Hordeum vulgare A0A287X931 Uncharacterized protein

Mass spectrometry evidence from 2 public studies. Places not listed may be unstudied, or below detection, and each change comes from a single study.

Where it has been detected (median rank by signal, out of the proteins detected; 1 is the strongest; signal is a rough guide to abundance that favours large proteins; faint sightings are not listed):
root; rank 240 of 1900 (1 study)
shoot; rank 300 of 1800 (1 study)
root tip; rank 1200 of 3900 (1 study)

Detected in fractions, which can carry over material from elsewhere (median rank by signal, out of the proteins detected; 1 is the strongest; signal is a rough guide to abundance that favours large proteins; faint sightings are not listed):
root tip, chromosome-depleted fraction; rank 710 of 4200 (1 study)